## Felis catus PSMC3, Proteasome 26S subunit, ATPase 3

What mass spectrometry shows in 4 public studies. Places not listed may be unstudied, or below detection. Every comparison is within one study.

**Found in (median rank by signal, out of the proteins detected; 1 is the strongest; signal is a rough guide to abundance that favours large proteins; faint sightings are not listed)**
  skeletal muscle	no. 420 of 2100 (1 study)
  oocytes	no. 650 of 3200 (1 study)
  renal cortex	no. 1200 of 2600 (1 study)
  blood serum	no. 980 of 1600 (1 study)